== Small molecules in leaves of four-month-old holm oak (Quercus ilex) seedlings by GC-MS ==

Holm oak is an evergreen Mediterranean oak used in restoration and reforestation. Seedlings were raised from acorns of one tree in a controlled chamber for four months, and their leaves were freeze-dried and extracted with methanol, chloroform and water into polar and non-polar fractions for GC-MS.

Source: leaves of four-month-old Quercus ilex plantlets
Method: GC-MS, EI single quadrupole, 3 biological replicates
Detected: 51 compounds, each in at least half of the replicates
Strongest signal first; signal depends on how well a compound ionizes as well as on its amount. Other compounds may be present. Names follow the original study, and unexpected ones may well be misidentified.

Quinic acid
Citric acid
Malic acid
Glucose
Viburnitol
Linoleic acid
myo-Inositol
Rhamnose
Catechin
Glutamic acid
Sucrose
Epigallocatechin
Galacturonic acid
Maleic acid
Aspartic acid
Ascorbic acid
Gallic acid
Alanine
Oleic acid
Succinic acid
Asparagine
Glycerol
Galactose
Cellobiose
Oxalic acid
Lactic acid
Palmitic acid
Fumaric acid
Galactonic acid
Melibiose
Galactaric acid
Serine
Proline
Glyceric acid
Stearic acid
Glucose 6-phosphate
Maltotriose
cis-Aconitic acid
Ribonic acid
Valine
Gluconic acid
Isoleucine
Mannitol
Glycolic acid
Leucine
Threonine
Pyruvic acid
Erythrose
Urea
Sorbitol
Xylulose

Quinic, citric and malic acids lead the leaf list with glucose. The list also holds the cyclitol viburnitol, a deoxyinositol typical of oaks, and the flavan-3-ols catechin and epigallocatechin together with ascorbic acid. Peak areas are not corrected for each compound's response, so comparisons between compounds are rough.